# fzd6 Annexin, Xenopus tropicalis [Q28ET2]

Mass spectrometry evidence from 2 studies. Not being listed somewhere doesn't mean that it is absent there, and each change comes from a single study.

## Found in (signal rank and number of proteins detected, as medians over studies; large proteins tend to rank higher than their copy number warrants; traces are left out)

- toe tip with claw [rank 110 of 2100 (1 study)]
- toe tip [rank 150 of 2300 (1 study)]
- back skin [rank 180 of 2100 (1 study)]

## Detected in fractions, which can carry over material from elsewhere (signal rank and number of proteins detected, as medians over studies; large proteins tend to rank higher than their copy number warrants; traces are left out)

- skin, stratum corneum [rank 140 of 1200 (1 study)]